# Glutaredoxin 3 (grxC), Escherichia coli

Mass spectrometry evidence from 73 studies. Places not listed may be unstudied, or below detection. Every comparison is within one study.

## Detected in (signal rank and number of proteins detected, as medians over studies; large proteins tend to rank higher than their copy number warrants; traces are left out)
biofilm	#270 of 2100 (2 studies, 180 to 360)
cultured cells (Escherichia coli with Escherichia phage hildybeyeler)	#370 of 2400 (1 study)
cultured cells	#420 of 1700 (63 studies, middle half 300 to 600)
cultured cells (Escherichia coli with Eggerthella lenta)	#360 of 1300 (1 study)
cultured cells (Escherichia coli with Escherichia virus T7)	#740 of 2700 (1 study)
cultured cells (Escherichia coli with Piromyces finnis)	#710 of 1600 (1 study)
adhered cells	#720 of 1000 (1 study)
SNU-C5 cells (Homo sapiens with Escherichia coli)	#6100 of 9100 (1 study)

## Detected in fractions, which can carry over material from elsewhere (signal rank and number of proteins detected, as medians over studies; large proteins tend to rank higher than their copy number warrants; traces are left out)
cultured cells, Tris-soluble fraction	#160 of 830 (1 study)
cultured cells, insoluble fraction	#410 of 2100 (1 study)
cultured cells, soluble fraction	#510 of 2100 (1 study)

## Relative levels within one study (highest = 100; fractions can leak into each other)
fractions of cultured cells: Tris-soluble fraction 100

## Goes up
90 min outgrowth vs stationary phase (0 min), in Escherichia coli K-12 cells growing in LB: 1.7x (n=2)
miaA deletion vs wild type, in extraintestinal pathogenic Escherichia coli strain UTI89 grown in LB to mid-log phase: quantified only in miaA deletion (n=3)
exponential phase vs lag phase, in OOPS interphase (protein-RNA adducts) from UV-cross-linked Escherichia coli K-12 DH5α cells grown in M9LB medium: 1.5x (n=3)
early stationary phase vs exponential phase, in OOPS interphase (protein-RNA adducts) from UV-cross-linked Escherichia coli K-12 DH5α cells grown in M9LB medium: 1.5x (n=3)
tusA deletion vs wild type, in Escherichia coli BW25113 cells grown anaerobically in LB with nitrate: 4.1x (n=3)
mnmA deletion vs wild type, in Escherichia coli BW25113 cells grown anaerobically in LB with nitrate: 2.8x (n=3)
2,2'-dipyridyl (iron chelation) vs no chelator, in tusA deletion, in Escherichia coli BW25113 cells grown anaerobically in LB with nitrate: 1.5x (n=3)
0.05 mM IPTG vs no IPTG, phaB plasmid, in engineered E. coli strain MX203 cultures: 1.9x (n=3)

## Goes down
hfq deletion vs wild type, in Escherichia coli K-12 MG1655 cells grown in Gutnick minimal medium and nitrogen-starved for 24 h: 2.2x (n=3)
evolved K4Me1 vs K4e parental strain, during mevalonate production, in engineered formatotrophic Escherichia coli K4 strains carrying the mevalonate pathway plasmid: 2.6x (n=4)
evolved K4Me2 vs K4e parental strain, during mevalonate production, in engineered formatotrophic Escherichia coli K4 strains carrying the mevalonate pathway plasmid: 7.8x (n=4)

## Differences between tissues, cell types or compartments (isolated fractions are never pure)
Tris/Triton X-100-soluble fraction vs Tris-soluble fraction, in Escherichia coli K-12 MG1655 cells grown in LB to early stationary phase: quantified only in Tris-soluble (n=3)